**PA5440 – Probable peptidase in Pseudomonas aeruginosa**

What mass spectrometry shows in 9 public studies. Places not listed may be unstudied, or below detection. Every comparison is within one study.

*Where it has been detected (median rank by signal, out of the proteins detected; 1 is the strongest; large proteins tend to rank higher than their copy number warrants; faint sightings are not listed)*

  cultured cells (Pseudomonas aeruginosa with Pseudomonas phage WCHPA-P1) [rank 340 of 3400 (1 study)]
  cultured cells (Pseudomonas aeruginosa with Pseudomonas phage phiKZ) [rank 1300 of 3000 (2 studies, 1300 to 1400)]
  cultured cells [rank 1700 of 3300 (7 studies, 900 to 2000)]
  intracellular in epithelial cells (Pseudomonas aeruginosa with Homo sapiens) [rank 2400 of 4200 (1 study)]

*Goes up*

  oxaborole-resistant mutant 10 vs wild type [Pseudomonas aeruginosa cultured in LB medium to early stationary phase]: 1.5x (n=4)